**Homo sapiens GPR171 – G-protein coupled receptor 171**

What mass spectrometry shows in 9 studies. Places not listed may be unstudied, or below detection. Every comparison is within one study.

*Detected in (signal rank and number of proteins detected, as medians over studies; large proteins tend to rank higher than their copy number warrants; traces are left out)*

- T cells — #2100 of 4600 (4 studies, 1900 to 2400)
- CD4+ CAR-T cells — #2300 of 5100 (1 study)
- CD8+ T cell clones — #1900 of 2800 (1 study)
- CD4+ T cells — #3800 of 7700 (2 studies, 2500 to 5200)
- CD8+ CAR-T cells — #3600 of 6400 (1 study)

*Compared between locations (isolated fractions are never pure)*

- membrane/organelle fraction vs cytosol, resting cells, in Homo sapiens CD4+ T cells: 3.1-fold higher (n=3)